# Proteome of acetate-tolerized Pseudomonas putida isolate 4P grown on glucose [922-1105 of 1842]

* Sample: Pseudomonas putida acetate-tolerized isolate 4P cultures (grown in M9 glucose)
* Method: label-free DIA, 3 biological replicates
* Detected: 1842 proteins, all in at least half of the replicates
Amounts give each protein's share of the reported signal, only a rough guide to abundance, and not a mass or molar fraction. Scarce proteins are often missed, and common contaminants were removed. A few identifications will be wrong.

Symbol	Protein	Abundance (%)
infA	Translation initiation factor IF-1	0.013
pepP	Aminopeptidase P II	0.013
PP_1987	Methlytransferase, UbiE/COQ5 family	0.013
hsdR	Type I restriction-modification system, R subunit	0.013
PP_4849	DnaK protein, putative	0.013
PP_3765	Transcriptional regulator MvaT, P16 subunit, putative	0.012
PP_5112	Zinc protease, putative	0.012
rsfS	Ribosomal silencing factor RsfS	0.012
PP_4198	OmpA family protein	0.012
ccoN-1	Cytochrome c oxidase, cbb3-type, subunit I	0.012
PP_3157	Inositol monophosphatase family protein	0.012
PP_4363	Sensor histidine kinase/response regulator	0.012
PP_4315	Phenazine biosynthesis protein, PhzF family	0.012
rlmE	Ribosomal RNA large subunit methyltransferase E	0.012
PP_0888	Response regulator	0.012
PP_4067	Acetyl-CoA carboxylase, biotin carboxylase, putative	0.012
PP_1235	AhpC/TSA family protein	0.012
mvaB	Hydroxymethylglutaryl-CoA lyase	0.012
PP_1348	MutT/nudix family protein/thiamine-phosphate pyrophosphorylase, putative	0.012
queA	S-adenosylmethionine:tRNA ribosyltransferase-isomerase	0.012
PP_3768	Shikimate 5-dehydrogenase/quinate 5-dehydrogenase family protein	0.012
PP_0658	Homocysteine S-methyltransferase family protein	0.012
PP_4910	Histidine kinase	0.012
PP_2432	Oxygen-insensitive NAD(P)H nitroreductase	0.012
nuoH	NADH-quinone oxidoreductase subunit H	0.012
elbB	Enhancing lycopene biosynthesis protein 2	0.012
metXS	Homoserine O-succinyltransferase	0.012
PP_1358	Heme iron utilization protein	0.012
mioC	MioC protein	0.012
pqqB	Coenzyme PQQ synthesis protein B	0.012
PP_4563	S1 motif domain-containing protein	0.012
PP_1866	Phospho-2-dehydro-3-deoxyheptonate aldolase, class II	0.012
PP_1726	ABC transporter, periplasmic binding protein	0.012
lpxD	UDP-3-O-acylglucosamine N-acyltransferase	0.012
PP_3128	Exopolysaccharide biosynthesis/transport protein, putative	0.012
PP_0202	CBS domain protein	0.012
astB	N-succinylarginine dihydrolase	0.012
gmhB	D-glycero-beta-D-manno-heptose-1,7-bisphosphate 7-phosphatase	0.012
hemF	Oxygen-dependent coproporphyrinogen-III oxidase	0.011
PP_0747	Hypoxanthine phosphoribosyltransferase, putative	0.011
pyrR	Transcriptional regulator PyrR	0.011
phoQ	Histidine kinase	0.011
cysA	Sulfate/thiosulfate import ATP-binding protein CysA	0.011
PP_4104	Glutathione S-transferase family protein	0.011
PP_1646	Thioredoxin, putative	0.011
catA	Catechol 1,2-dioxygenase	0.011
aroQ1	3-dehydroquinate dehydratase 1	0.011
cmaX	CmaX protein	0.011
pdxH	Pyridoxine/pyridoxamine 5'-phosphate oxidase	0.011
braG	Branched-chain amino acid ABC transporter, ATP-binding protein	0.011
fliS	Flagellar biosynthetis protein FliS	0.011
PP_2379	Sco1/SenC family protein	0.011
PP_0725	TPR domain protein	0.011
PP_2129	MOSC domain-containing protein	0.011
cti	Esterified fatty acid cis/trans isomerase	0.011
PP_3415	Transcriptional regulator, LacI family	0.011
ttgC	Probable efflux pump outer membrane protein TtgC	0.011
PP_3234	Heat shock protein, HSP20 family	0.011
mnmE	tRNA modification GTPase MnmE	0.011
glgB	1,4-alpha-glucan branching enzyme GlgB	0.011
PP_1232	Putative beta-barrel assembly-enhancing protease	0.011
rph	Ribonuclease PH	0.011
pet18	Aminopyrimidine aminohydrolase	0.011
greA	Transcription elongation factor GreA	0.011
PP_4870	Azurin	0.011
PP_4939	Glycosyltransferase family 2 protein	0.011
PP_5196	Iron ABC transporter, periplasmic iron-binding protein, putative	0.011
copA	Copper resistance protein A	0.011
PP_1207	HIT domain-containing protein	0.011
PP_2487	Aldehyde dehydrogenase family protein	0.011
PP_2396	DUF4174 domain-containing protein	0.011
apeB	Probable M18 family aminopeptidase 2	0.011
panB	3-methyl-2-oxobutanoate hydroxymethyltransferase	0.011
PP_1353	Small-conductance mechanosensitive channel	0.011
cobL	Precorrin-6Y C5,15-methyltransferase (Decarboxylating)	0.011
PP_3155	Outer membrane ferric siderophore receptor, putative	0.011
PP_0411	Polyamine-transporting ATPase	0.011
cioA	Ubiquinol oxidase subunit I, cyanide insensitive	0.011
rubB	Rubredoxin reductase	0.011
nadK	NAD kinase	0.011
PP_1816	Alcohol dehydrogenase, zinc-containing	0.011
PP_0820	Acetyltransferase, GNAT family	0.011
bioF	8-amino-7-oxononanoate synthase	0.01
PP_2052	Hydrolase, haloacid dehalogenase-like family	0.01
kdsA2	2-dehydro-3-deoxyphosphooctonate aldolase 2	0.01
PP_1190	DUF1456 family protein	0.01
gshA	Glutamate--cysteine ligase	0.01
chrR	Quinone reductase	0.01
PP_2442	UPF0502 protein PP_2442	0.01
PP_3692	RecF/RecN/SMC N-terminal domain-containing protein	0.01
PP_4787	PhoH family protein	0.01
PP_1763	Oxidoreductase, short chain dehydrogenase/reductase family	0.01
thiI	tRNA sulfurtransferase	0.01
cysE	Serine O-acetyltransferase	0.01
rpmE	Large ribosomal subunit protein bL31	0.01
PP_1941	HTH tetR-type domain-containing protein	0.01
PP_2486	NADH-dependent flavin oxidoreductase, Oye family	0.01
murG	UDP-N-acetylglucosamine--N-acetylmuramyl-(pentapeptide) pyrophosphoryl-undecaprenol N-acetylglucosamine transferase	0.01
PP_0140	Mce/MlaD domain-containing protein	0.01
glpR	Glycerol-3-phosphate regulon repressor	0.01
cspD	Cold-shock protein CspD	0.01
PP_0501	NAD-dependent epimerase/dehydratase family protein	0.01
PP_2488	Succinic-semialdehyde dehydrogenase, putative	0.01
dacB	D-alanyl-D-alanine carboxypeptidase	0.01
PP_1910	Large ribosomal RNA subunit accumulation protein YceD	0.01
fleN	Site-determining protein	0.01
PP_3989	DNA-cytosine methyltransferase	0.01
trmJ	tRNA (cytidine/uridine-2'-O-)-methyltransferase TrmJ	0.01
nlpD	Lipoprotein NlpD	0.01
PP_1143	3-hydroxyisobutyrate dehydrogenase family protein	0.01
PP_0203	Tabtoxinine-beta-lactam limiting dipeptidase, putative	0.01
PP_1261	D-isomer specific 2-hydroxyacid dehydrogenase family protein	0.01
PP_4562	Uncharacterized protein	0.01
PP_1901	UPF0434 protein PP_1901	0.01
ttg2A	Toluene tolerance ABC efflux transporter, ATP-binding protein	0.0099
PP_3145	DUF3313 domain-containing protein	0.0099
PP_0914	GGDEF domain protein	0.0099
PP_4911	ABC-type transport auxiliary lipoprotein component domain-containing protein	0.0099
PP_0490	Formate dehydrogenase, iron-sulfur subunit	0.0099
prpD	2-methylcitrate dehydratase	0.0098
PP_0893	ThiJ/PfpI family protein	0.0098
PP_0973	Nucleoid-associated protein PP_0973	0.0098
recQ	ATP-dependent DNA helicase RecQ	0.0098
hutC	Histidine utilization repressor	0.0098
PP_3107	DUF1795 domain-containing protein	0.0098
PP_1516	RND membrane fusion protein	0.0098
pcaD	3-oxoadipate enol-lactone hydrolase	0.0098
ccoP-2	Cbb3-type cytochrome c oxidase subunit	0.0097
tolQ	Biopolymer transport protein TolQ	0.0096
PP_3406	Acetyltransferase, GNAT family	0.0096
PP_2189	DUF883 domain-containing protein	0.0096
acsA2	Acetyl-coenzyme A synthetase 2	0.0096
fliD	Flagellar hook-associated protein 2	0.0096
ihfA	Integration host factor subunit alpha	0.0096
PP_4950	Metalloprotease TldD/E C-terminal domain-containing protein	0.0096
ribF	Riboflavin biosynthesis protein	0.0096
prmB	50S ribosomal protein L3 glutamine methyltransferase	0.0095
PP_1598	Zinc metalloprotease	0.0095
PP_3232	Acetyltransferase, GNAT family	0.0095
nusB	Transcription antitermination protein NusB	0.0094
ttcA	tRNA-cytidine(32) 2-sulfurtransferase	0.0094
murD	UDP-N-acetylmuramoylalanine--D-glutamate ligase	0.0094
xthA	Exodeoxyribonuclease III	0.0094
lolD	Lipoprotein-releasing system ATP-binding protein LolD	0.0093
PP_1756	DUF2059 domain-containing protein	0.0093
PP_4051	Malto-oligosyltrehalose trehalohydrolase	0.0093
PP_2550	Probable transcriptional regulatory protein PP_2550	0.0093
PP_0756	Phospholipid/glycerol acyltransferase domain-containing protein	0.0093
acoB	Acetoin dehydrogenase, beta subunit	0.0092
cheY	Chemotaxis protein CheY	0.0092
gloB	Hydroxyacylglutathione hydrolase	0.0092
mrcB	Penicillin-binding protein 1B	0.0092
ribE-1	Riboflavin synthase, alpha subunit	0.0092
nudC	NAD-capped RNA hydrolase NudC	0.0091
PP_2081	Putative phosphoenolpyruvate synthase regulatory protein	0.0091
exbB	Ferric siderophore transport system protein ExbB	0.009
PP_4197	Transcriptional regulator, GntR family	0.009
phoP	Transcriptional regulatory protein PhoP	0.009
hscB	Co-chaperone protein HscB homolog	0.009
PP_1475	CAIB/BAIF family protein	0.009
dppD	Dipeptide ABC transporter, ATP-binding protein	0.009
dusA	tRNA-dihydrouridine(20/20a) synthase	0.0089
hrpB	ATP-dependent helicase HrpB	0.0089
PP_1302	GTP cyclohydrolase 1 type 2 homolog	0.0089
miaA	tRNA dimethylallyltransferase	0.0089
gcvP2	Glycine dehydrogenase (decarboxylating) 2	0.0089
codA	Cytosine deaminase	0.0089
PP_1070	Amino acid ABC transporter, permease protein	0.0089
PP_4620	Fumarylacetoacetase	0.0088
PP_2220	C4-type zinc finger protein, DksA/TraR family	0.0088
eco	Ecotin	0.0088
glgE	Alpha-1,4-glucan:maltose-1-phosphate maltosyltransferase	0.0088
ftsE	Cell division ABC transporter, ATP-binding protein FtsE	0.0087
darP	Dual-action ribosomal maturation protein DarP	0.0087
PP_2933	Glutathione S-transferase family protein	0.0087
PP_2337	Aconitate isomerase	0.0086
PP_4938	Glycosyl transferase, putative	0.0086
PP_3825	DUF1883 domain-containing protein	0.0086
PP_1838	Sulfatase N-terminal domain-containing protein	0.0086
PP_1289	UPF0246 protein PP_1289	0.0086
thiO	Glycine oxidase	0.0085
lptC	Lipopolysaccharide export system protein LptC	0.0085
PP_3527	Transcriptional regulator, TetR family	0.0085
iscA	Iron-binding protein IscA	0.0085